Title: Small molecules identified in commercial red wines by LC-MS/MS

Commercial red wines made from grapes (Vitis vinifera), including Cabernet Sauvignon, Zinfandel and a port, were extracted with ethanol and analysed by reversed-phase liquid chromatography with tandem mass spectrometry in positive ion mode. Port is a wine fortified with grape spirit. Compounds were named by matching fragment spectra to libraries, so only a small subset of wine constituents appears.

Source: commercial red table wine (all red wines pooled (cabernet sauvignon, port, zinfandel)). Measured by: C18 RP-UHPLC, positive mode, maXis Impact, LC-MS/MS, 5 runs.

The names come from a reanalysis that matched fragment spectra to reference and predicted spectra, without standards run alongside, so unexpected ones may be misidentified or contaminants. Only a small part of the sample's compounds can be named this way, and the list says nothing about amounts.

- Tetrahydroharman-3-carboxylic acid: seen in 5 of 5 runs
- Indolelactic acid: seen in 4 of 5 runs
- Phenylalanine: seen in 4 of 5 runs
- N6-Succinyladenosine: seen in 3 of 5 runs
- Tryptophan: seen in 3 of 5 runs

Several of these compounds come from tryptophan. Indolelactic acid is a product of yeast and lactic acid bacteria, and tetrahydroharman-3-carboxylic acid forms when tryptophan reacts with acetaldehyde during fermentation.